Homo sapiens ITGAM Integrin alpha-M

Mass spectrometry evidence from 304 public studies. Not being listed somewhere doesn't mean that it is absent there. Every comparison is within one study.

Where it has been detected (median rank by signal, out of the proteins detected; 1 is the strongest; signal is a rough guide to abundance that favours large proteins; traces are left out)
- blood neutrophils — no. 37 of 3500 (10 studies, middle half 34 to 50)
- neutrophils — no. 56 of 2900 (5 studies, 36 to 91)
- pelvis bone marrow — no. 130 of 5500 (1 study)
- leukocytes — no. 54 of 880 (1 study)
- vertebra bone marrow — no. 140 of 5400 (1 study)
- monocyte-derived dendritic cells — no. 97 of 2100 (1 study)
- cerebral thrombus — no. 55 of 530 (1 study)
- pelvis — no. 180 of 5400 (1 study)
- peripheral blood AML blasts — no. 200 of 5500 (1 study)
- vertebra — no. 210 of 5700 (1 study)
- low-density neutrophils — no. 160 of 3200 (1 study)
- monocytes (Homo sapiens with Zika virus) — no. 160 of 2800 (1 study)
- wound fluid — no. 97 of 750 (1 study)
- gingival crevicular fluid (Homo sapiens with microbial community) — no. 180 of 2500 (1 study)
- uterine fluid — no. 190 of 2400 (1 study)
- kidney stone — no. 78 of 400 (1 study)
- sputum — no. 130 of 960 (3 studies, 50 to 420)
- skull bone marrow — no. 290 of 4300 (1 study)
- NB4 cells — no. 300 of 3800 (1 study)
- monocytes — no. 270 of 2900 (4 studies, 130 to 330)
- SKM-1 cells — no. 400 of 6000 (1 study)
- sonicate fluid — no. 280 of 2700 (1 study)
- saliva (microbial community with Homo sapiens) — no. 190 of 1200 (2 studies, 26 to 360)
- peripheral blood mononuclear cells — no. 430 of 5900 (5 studies, 200 to 2500)
- bile duct — no. 380 of 4600 (1 study)
- macrophages — no. 340 of 3600 (2 studies, 240 to 440)
- monocyte-derived mature dendritic cells (Homo sapiens with Human alphaherpesvirus 1) — no. 370 of 3900 (1 study)
- monocyte-derived macrophages — no. 380 of 3900 (10 studies, middle half 180 to 680)
- peripheral blood leukemia cells — no. 480 of 5600 (3 studies, 230 to 940)
- tumor-associated macrophages — no. 440 of 4700 (2 studies, 140 to 750)
- pleura — no. 500 of 5500 (1 study)
- monocyte-derived mature dendritic cells (Homo sapiens with Human alphaherpesvirus 2) — no. 420 of 3900 (1 study)
- acute myeloid leukemia cells — no. 450 of 4300 (1 study)
- AML blasts — no. 540 of 5800 (2 studies, 280 to 800)
- mural thrombus — no. 300 of 1700 (1 study)
- synovial fibroblasts — no. 340 of 2200 (1 study)
- mature monocyte-derived dendritic cells (Homo sapiens with human herpesvirus 2) — no. 480 of 3800 (1 study)
- surgical drain fluid — no. 340 of 1700 (1 study)
- circulating osteoprogenitor cells — no. 450 of 2900 (1 study)
- skull — no. 550 of 4200 (2 studies, 280 to 830)
- mature monocyte-derived dendritic cells (Homo sapiens with human herpesvirus 1) — no. 540 of 3800 (1 study)
- bronchoalveolar lavage fluid — no. 390 of 1900 (4 studies, 230 to 900)
- intermediate monocytes — no. 570 of 4100 (1 study)
- monocyte-derived mature dendritic cells — no. 560 of 3900 (1 study)
- thrombus — no. 390 of 1800 (2 studies, 99 to 670)
- dental plaque (microbial community with Homo sapiens) — no. 460 of 2500 (1 study)
- occipital artery — no. 600 of 4200 (1 study)
- drain fluid — no. 360 of 1500 (1 study)
- MUTZ-3 cells — no. 630 of 4200 (1 study)
- iPSC-derived microglia — no. 800 of 6500 (3 studies, 460 to 830)
- mature monocyte-derived dendritic cells — no. 650 of 3800 (1 study)
- saliva — no. 300 of 740 (11 studies, middle half 230 to 320)
- intervertebral disc (Homo sapiens with Mycobacterium tuberculosis) — no. 420 of 1400 (1 study)
- carotid artery — no. 540 of 2200 (1 study)
- blood — no. 690 of 3400 (1 study)
- bone marrow — no. 770 of 3800 (2 studies, 670 to 870)
- pancreatic tumor — no. 1100 of 7600 (3 studies, 1100 to 1900)
- 3D bone model — no. 750 of 3300 (1 study)
- spleen — no. 740 of 3200 (1 study)
- temporal artery — no. 860 of 4200 (1 study)
- iPSC-derived macrophages — no. 890 of 4500 (4 studies, 340 to 1300)
- synovial fluid — no. 300 of 490 (1 study)
- liver metastasis — no. 1100 of 7000 (1 study)
- vertebral bone marrow — no. 390 of 760 (1 study)
- gingival crevicular fluid — no. 420 of 880 (1 study)
- metastatic tumor — no. 680 of 2100 (1 study)
- microglia — no. 1300 of 7200 (1 study)
- lung — no. 1100 of 4600 (6 studies, 400 to 2400)
- CD34+ hematopoietic stem/progenitor cells — no. 1400 of 7000 (1 study)
- umbilical cord blood — no. 770 of 2200 (1 study)
- lung adenocarcinoma — no. 1200 of 4800 (2 studies, 690 to 1600)
- carotid atherosclerotic plaque — no. 930 of 3000 (2 studies, 900 to 960)
- bone marrow leukemic blasts — no. 790 of 2200 (1 study)
- colon — no. 1300 of 5800 (2 studies, 100 to 2500)
- metastatic pancreatic ductal adenocarcinoma tumor — no. 1400 of 7000 (1 study)
- arterial media — no. 460 of 670 (1 study)
- THP-1 macrophages (Homo sapiens with Vaccinia virus) — no. 1500 of 7200 (1 study)
- glioblastoma — no. 1200 of 4300 (2 studies, 1100 to 1300)
- alveoli — no. 680 of 1400 (1 study)
- U937 cells — no. 1500 of 6400 (3 studies, 690 to 2200)
- THP-1 macrophages — no. 1200 of 4000 (10 studies, middle half 800 to 1500)
- synovial membrane — no. 1600 of 7000 (1 study)
- melanoma — no. 1500 of 6100 (2 studies, 1100 to 1900)
- SET-2 cells — no. 1600 of 5900 (1 study)
- lung alveoli — no. 830 of 1700 (1 study)
- thoracic aorta — no. 1700 of 6800 (1 study)
- epithelium overlying fibroblastic foci — no. 1100 of 2500 (1 study)
- nasal secretions — no. 800 of 1400 (1 study)
- lung tumor — no. 1500 of 4700 (5 studies, 420 to 2000)
- ovarian carcinoma — no. 1500 of 4400 (1 study)
- T cells — no. 1300 of 3500 (4 studies, 640 to 1900)
- oral squamous cell carcinoma tissue — no. 950 of 1700 (1 study)
- nasal mucosa — no. 1500 of 4000 (1 study)
- AML cells — no. 1700 of 5700 (3 studies, 850 to 2400)
- ovarian tumor — no. 2100 of 7300 (3 studies, 1800 to 4100)
- colorectal tumor — no. 1500 of 4000 (5 studies, 990 to 2800)
- head and neck squamous cell carcinoma tumor — no. 2300 of 9200 (1 study)
- urine — no. 1200 of 2300 (1 study)
- intervertebral disc — no. 920 of 1400 (1 study)
- meningioma — no. 1200 of 2100 (1 study)
- intestine — no. 1400 of 2600 (1 study)
- CD4+CCR6+ T cells — no. 1900 of 5000 (1 study)
- breast tumor — no. 1900 of 4900 (3 studies, 1800 to 2700)
- tonsil — no. 1900 of 5000 (1 study)
- pancreatic stroma — no. 2000 of 5300 (1 study)
- CD8+ CAR-T cells — no. 2200 of 6400 (1 study)
- skin — no. 1800 of 4100 (6 studies, 1100 to 3200)
- temporal cortex — no. 2000 of 5300 (1 study)
- appendix — no. 1300 of 2000 (1 study)
- U1 cells (Homo sapiens with Human immunodeficiency virus 1) — no. 2300 of 6400 (1 study)
- meninges — no. 1500 of 2800 (2 studies, 1500 to 1600)
- bone marrow plasma cells — no. 1600 of 2800 (1 study)
- CD3+ T cells — no. 1600 of 3100 (1 study)
- THP-1 cells — no. 2000 of 4400 (11 studies, middle half 1100 to 3100)
- mobilized peripheral blood CD34+ cells — no. 2700 of 8300 (1 study)
- fibroblastic foci — no. 1600 of 2700 (1 study)
- trigeminal ganglion — no. 1400 of 2300 (1 study)
- Burkitt lymphoma tumor — no. 2100 of 4900 (1 study)
- CD8+ T cells — no. 1500 of 2400 (2 studies, 1300 to 1700)
- THP-1 cells (Homo sapiens with Mycobacterium marinum) — no. 1700 of 3100 (1 study)
- urinary bladder — no. 2200 of 4600 (1 study)
- exocrine pancreas — no. 2600 of 6700 (1 study)
- kidney — no. 1700 of 2900 (3 studies, 37 to 3400)
- exocrine pancreas parenchyma — no. 2500 of 5900 (1 study)
- tear fluid — no. 1800 of 3100 (3 studies, 1300 to 1900)
- liver — no. 2300 of 4900 (11 studies, middle half 1300 to 2900)
- esophagus — no. 2500 of 5900 (2 studies, 920 to 4100)
- colon mucosa — no. 2200 of 4600 (2 studies, 2200 to 2300)
- craniopharyngioma — no. 2000 of 3600 (1 study)
- CD8+ T cell clones — no. 1800 of 2800 (1 study)
- iris — no. 1800 of 2800 (1 study)
- rectal cancer — no. 2100 of 4000 (1 study)
- oral squamous cell carcinoma — no. 2300 of 4600 (1 study)
- colon submucosa/wall — no. 1900 of 3000 (1 study)
- femoral artery — no. 2100 of 3600 (1 study)
- breast — no. 2800 of 6600 (2 studies, 2400 to 3200)
- aortic valve — no. 2200 of 3800 (1 study)
- transplanted colon organoids — no. 3000 of 6700 (1 study)
- brain — no. 2800 of 5700 (2 studies, 2500 to 3100)
- leukemic stem/progenitor cells — no. 3400 of 7800 (1 study)
- cerebral cortex — no. 3000 of 6100 (2 studies, 2600 to 3400)
- hCMEC/D3 cells — no. 2200 of 3200 (1 study)
- HL-60 cells — no. 2400 of 3800 (1 study)
- adrenal gland — no. 3100 of 6300 (3 studies, 2200 to 3100)
- thyroid gland — no. 2600 of 4100 (2 studies, 2300 to 2900)
- B cells — no. 2800 of 4900 (2 studies, 1900 to 3700)
- KG-1 cells — no. 3100 of 6000 (1 study)
- CD4+ CAR-T cells — no. 2900 of 5100 (1 study)
- ileum — no. 2400 of 3500 (1 study)
- sperm — no. 3000 of 5000 (3 studies, 2100 to 5700)
- TEX cells — no. 3500 of 6800 (1 study)
- right atrium — no. 3100 of 5200 (2 studies, 2800 to 3500)
- subcutaneous adipose tissue — no. 3000 of 4800 (2 studies, 2600 to 3400)
- CA1 region of hippocampus — no. 3200 of 5300 (1 study)
- UT-7 cells — no. 3400 of 5900 (1 study)
- perirhinal cortex — no. 3200 of 4900 (1 study)
- medulloblastoma — no. 4200 of 8200 (1 study)
- medulloblastoma tumor — no. 4200 of 8300 (1 study)
- prefrontal cortex — no. 4300 of 8500 (1 study)
- heart left ventricle — no. 4100 of 6800 (2 studies, 3400 to 4700)
- tumor — no. 3900 of 6200 (1 study)
- MEG-01 cells — no. 4300 of 7400 (1 study)
- myocardium — no. 3900 of 6000 (1 study)
- hippocampus — no. 3700 of 5300 (1 study)
- Merkel cell carcinoma xenograft tumor (Homo sapiens with Mus musculus) — no. 5600 of 11000 (1 study)
- kidney cortex — no. 4300 of 6200 (1 study)
- white matter — no. 4700 of 6900 (1 study)

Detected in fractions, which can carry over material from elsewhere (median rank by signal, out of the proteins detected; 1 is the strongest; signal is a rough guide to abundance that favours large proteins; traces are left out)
- monocytes, cell surface — no. 6 of 500 (1 study)
- monocyte-derived macrophages, cell surface — no. 15 of 890 (1 study)
- THP-1 cells, cell surface — no. 20 of 540 (1 study)
- CD14+ monocytes, cell surface — no. 25 of 500 (1 study)
- neutrophils, neutrophil extracellular traps — no. 54 of 640 (1 study)
- PLB-985 cells, extracellular vesicles (Homo sapiens with Aspergillus fumigatus) — no. 99 of 1500 (1 study)
- PLB-985 cells, extracellular vesicles — no. 100 of 1500 (1 study)
- natural killer cells, extracellular vesicles — no. 71 of 700 (1 study)
- B cells, cell surface — no. 63 of 380 (1 study)
- saliva, extracellular vesicles — no. 97 of 900 (2 studies, 56 to 140)
- plasma cells, cell surface — no. 200 of 3500 (1 study)
- hemodialysis filter membrane eluate, eluate — no. 120 of 1000 (1 study)
- primary NK cells, extracellular vesicles — no. 160 of 1700 (1 study)
- aortic valve, extracellular vesicles — no. 140 of 900 (1 study)
- wound fluid, peptide fraction (<30 kDa filtrate) — no. 150 of 840 (1 study)
- carotid atherosclerotic plaque, extracellular vesicles — no. 180 of 980 (2 studies, 160 to 190)
- regulatory T cells, extracellular vesicles — no. 160 of 840 (1 study)
- white matter, extracellular vesicles — no. 340 of 3500 (1 study)
- bronchoalveolar lavage fluid, depleted of abundant proteins — no. 310 of 1700 (1 study)
- BJAB cells, cell surface — no. 260 of 940 (1 study)
- EBV B lymphoblastoid cells, cell surface — no. 500 of 2700 (1 study)
- ascites, extracellular vesicles — no. 380 of 1500 (1 study)
- MOLM-14 cells, extracellular vesicles — no. 620 of 2800 (1 study)
- cerebral cortex, microvessels — no. 1600 of 6100 (1 study)
- metastatic melanoma tissue, extracellular vesicles — no. 1700 of 6000 (1 study)
- angular gyrus, sarkosyl-insoluble fraction — no. 2100 of 7500 (1 study)

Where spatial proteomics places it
- plasma membrane — THP-1 cells

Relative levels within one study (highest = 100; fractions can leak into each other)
- EBV B lymphoblastoid cells cell surface 100, REH cells cell surface 33, KOPN-8 cells cell surface 3
- SKM-1 cells 100, SET-2 cells 20, KG-1 cells 6, UT-7 cells 4, down to Mono-Mac-6 cells 1
- TALL-104 cells 100, CCRF-SB cells 72, MOLT-16 cells 54, COG-LL-356h cells 36, down to MHH-CALL-2 cells 4
- stromal vascular fraction 100, white adipose tissue 20
- NOMO-1 cells 100, MOLM-16 cells 21, K562 cells 11

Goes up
- vemurafenib (24 h) vs untreated — human A375 melanoma cells — 2.2-fold (n=3)
- 7 days storage vs immediate processing, citrate tube — large extracellular vesicles isolated from blood plasma of healthy adults — 51-fold (n=3)
- complicated lesion vs healthy artery — human carotid artery tissue — quantified only in Complicated lesion (n=5)
- complicated lesion vs atheromatous plaque — human carotid artery tissue — quantified only in Complicated lesion (n=5)
- primary colorectal cancer tumour vs normal colon tissue — formalin-fixed paraffin-embedded tissue from colorectal cancer patients — 4-fold (n=16)
- colorectal cancer tumor vs adjacent normal tissue — colon tissue from colorectal cancer patients — 2.9-fold (n=45)
- inflamed Crohn's disease vs non-IBD control — colon mucosa from surgical resections of humans — 3.6-fold (n=8)
- colorectal cancer vs adenoma — colorectal carcinoma tissue vs colorectal adenoma tissue — 2.7-fold (n=30)
- colorectal adenocarcinoma vs matched benign colonic mucosa — colorectal adenocarcinoma tissue of colorectal cancer patients vs colonic mucosa of colorectal cancer patients — 15-fold (n=15)
- 14 days on 2D polystyrene vs day 0 — CD34-positive hematopoietic stem cells from mobilized peripheral blood of healthy donors, expanded in vitro — 2.4-fold (n=4)
- 14 days on 3D PDMS scaffolds vs day 0 — CD34-positive hematopoietic stem cells from mobilized peripheral blood of healthy donors, expanded in vitro — 2-fold (n=4)
- sodium butyrate (0.5 mM, 5 days) vs undifferentiated — human HL-60 clone 15 cells — 1.7-fold (n=4)
- ulcer edge vs paired non-involved tissue — ileal biopsies from patients with Crohn's disease — 3.3-fold (n=8)
- aneurysm tissue without thrombus vs control aorta — infrarenal abdominal aorta tissue from human adults — 19-fold (n=5)
- Crohn's disease vs healthy control — intestinal biopsies (ileum or colon) from newly diagnosed, treatment-naive patients and healthy controls — 3.1-fold (n=67)
- IL-4 (48 h) vs untreated — macrophages differentiated from human induced pluripotent stem cells — 1.7-fold (n=3)
- hepatocellular carcinoma vs intrahepatic cholangiocarcinoma on normal liver — fresh-frozen tumour tissue from patients with liver or bile duct cancers — 12-fold (n=6)
- hepatocellular carcinoma tumor vs adjacent non-tumorous liver — immune cell-depleted cell pellets (tumor, hepatocyte and stromal cells) from liver tissue of patients with hepatocellular carcinoma — 2-fold (n=29)
- M2a vs M1 polarization, both in 2D culture — human macrophages cultured on type I collagen — 2.1-fold (n=2)
- wild-type COX4I1 cDNA vs empty vector — mitochondria isolated from COX4I1-knockout human MOLM-13 leukemia cells — 2.8-fold (n=3)
- pancreatoblastoma vs normal — formalin-fixed paraffin-embedded pancreas tissue from people — 6.5-fold (n=9)
- pancreatic ductal adenocarcinoma vs normal — formalin-fixed paraffin-embedded pancreas tissue from people — 43-fold (n=9)
- skin incision vs contralateral non-incised skin — skin biopsies of human volunteers — 3.6-fold (n=21)
- 2 days after wounding vs 1 day after wounding — full-thickness skin biopsies from leg wounds of healthy older adults — 2.6-fold (n=14)
- 7 days after wounding vs 1 day after wounding — full-thickness skin biopsies from leg wounds of healthy older adults — 1.7-fold (n=14)
- periprosthetic joint infection vs non-infectious arthroplasty failure — sonicate fluid from arthroplasty components removed at revision surgery from people — 3.2-fold (n=24)
- PMA (24 h) vs untreated, in CAPN2 knockout cells — human CAPN2-knockout THP-1 cells — 2.5-fold (n=4)
- PMA-differentiated M0 macrophages vs undifferentiated THP-1 monocytes — PMA-differentiated human THP-1 macrophages vs human THP-1 cells — 19-fold (n=3)
- M2-like polarization (IL-4 + IL-13) vs M0 macrophages — PMA-differentiated human THP-1 macrophages — 1.9-fold (n=3)
- prostratin vs untreated — human U1 promonocytic cells latently infected with HIV-1 — 1.9-fold (n=3)
- prostratin vs untreated — human U937 promonocytic cells — 1.6-fold (n=3)
- DON plus prostratin vs untreated — human U937 promonocytic cells — 1.3-fold (n=3)
- stage T2-T3 grade 3 vs stage Ta grade 1 tumours — urothelial bladder cancer tissue from patients — 7.2-fold (n=6)
- CKD stage 5 vs healthy controls — urine of adult people — 5-fold (n=6)
- reconditioning with whole blood vs decellularized — tissue-engineered human veins — 2.1-fold (n=15)

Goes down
- adrenocortical tumour vs normal adrenal tissue — adrenal gland tissue from children — 2-fold (n=32)
- EBV infection (2 days) vs uninfected — primary B cells isolated from human peripheral blood and cultured — 2.3-fold (n=3)
- EBV infection (4 days) vs uninfected — primary B cells isolated from human peripheral blood and cultured — 3.8-fold (n=3)
- EBV infection (7 days) vs uninfected — primary B cells isolated from human peripheral blood and cultured — 4.5-fold (n=3)
- EBV infection (14 days) vs uninfected — primary B cells isolated from human peripheral blood and cultured — 2.9-fold (n=3)
- leukocyte adhesion deficiency vs healthy — purified blood neutrophil granulocytes from humans — 3.6-fold (n=3)
- development group (neonates and infants) vs children and adults — brain microvessels isolated from post-mortem human cortex — 3.3-fold (n=10)
- neoplastic parenchyma vs histologically healthy acinar parenchyma — microdissected parenchymal regions of pancreas from pancreatic ductal adenocarcinoma patients — 2.9-fold (n=9)
- IFNγ plus LPS (48 h) vs untreated — macrophages differentiated from human induced pluripotent stem cells — 2.1-fold (n=3)
- IFNγ plus LPS vs IL-4 (48 h) — macrophages differentiated from human induced pluripotent stem cells — 3.5-fold (n=3)
- 1000 nM PTN vs untreated — human iPSC-derived microglia-like cells — 1.6-fold (n=4)
- imatinib-resistant ImR vs parental K562, both drug-free — human K562 chronic myeloid leukemia cells and their imatinib-resistant derivative ImR — 3.4-fold (n=4)
- stimulation (anti-CD3/CD28, IL-12, IL-18, 18 h) vs IL-2 only — IL-2 expanded human MAIT cells isolated from blood and cultured — 1.8-fold (n=4)
- 100 nM crenolanib vs DMSO control — extracellular vesicles secreted by human MOLM-14 acute myeloid leukemia cells — 1.4-fold (n=3)
- interferon gamma (M1 polarisation) vs M-CSF-only control — surface proteins of human monocyte-derived macrophages differentiated in culture from CD14+ blood monocytes — 2.9-fold (n=2)
- M1 polarization (LPS + IFN-gamma) vs M2 polarization (IL-4 + IL-13) — in vitro polarized macrophages derived from blood monocytes of healthy donors — 1.8-fold (n=3)
- M2c (M-CSF, then IL-10) vs M1 (GM-CSF, then LPS and IFN-γ) — primary human monocyte-derived macrophages differentiated in vitro from blood CD14+ monocytes — 2.4-fold (n=4)
- chronic vs acute stimulation at day 6 — in vitro stimulated primary human T cells — 7.9-fold (n=3)
- chronic vs acute stimulation at day 8 — in vitro stimulated primary human T cells — 62-fold (n=3)
- fucoidan (50 µg/ml) vs no fucoidan, both M1-like polarized — PMA-differentiated human THP-1 macrophages — 1.7-fold (n=3)
- fucoidan (50 µg/ml) vs no fucoidan, both M2-like polarized — PMA-differentiated human THP-1 macrophages — 1.7-fold (n=3)

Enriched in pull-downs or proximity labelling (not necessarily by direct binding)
- galectin-9 IP vs isotype IgG IP — anti-galectin-9 immunoprecipitates from human monocyte-derived dendritic cells vs anti-IgG isotype control immunoprecipitates from human monocyte-derived dendritic cells — 81-fold (n=3)

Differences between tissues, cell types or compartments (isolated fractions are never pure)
- adipocyte-fraction EVs vs stromal vascular fraction EVs — Homo sapiens extracellular vesicles — 2.8-fold lower (n=11)
- density fraction 7 (mitochondria-enriched EVs) vs fraction 4 (endo-lysosomal-enriched EVs) — extracellular vesicles isolated by density gradient from postmortem brain tissue of individuals with Alzheimer's disease — 2-fold lower (n=8)
- density fraction 8 vs fraction 1 — extracellular vesicles isolated by density gradient from postmortem brain tissue of individuals with Alzheimer's disease — 2.6-fold lower (n=5)
- immune-enriched vs tumor-enriched cellular neighborhood — archival FFPE triple-negative breast cancer tissue, laser-microdissected cellular neighborhoods — 22-fold higher (n=4)
- MAIT cells vs non-MAIT CD8+ T cells — FACS-sorted T cell populations from peripheral blood of healthy adult volunteers — 5.5-fold lower (n=3)
- membrane/organelle fraction vs cytosol, resting cells — Homo sapiens CD4+ T cells — 3.6-fold higher (n=3)
- fibroblastic foci vs IPF alveoli — laser-capture microdissected formalin-fixed lung tissue from humans — 4.4-fold lower (n=12)
- low-density vs normal-density neutrophils, both from G-CSF-treated donors — Homo sapiens — 4.7-fold lower (n=6)
- low-density vs normal-density neutrophils, both after surgery — Homo sapiens — 2.1-fold lower (n=4)
- monocytes vs CD8+ T cells — Homo sapiens — 18-fold higher (n=4)
- islets vs exocrine tissue, non-pregnant — Homo sapiens — 2.3-fold lower (n=6)
- RS4;11 B-ALL cells vs EBV B lymphoblastoid cells — Homo sapiens cell surface — quantified only in EBV B cells (n=3)
- whole adipose tissue vs stromal vascular fraction — Homo sapiens — 4.8-fold lower (n=7)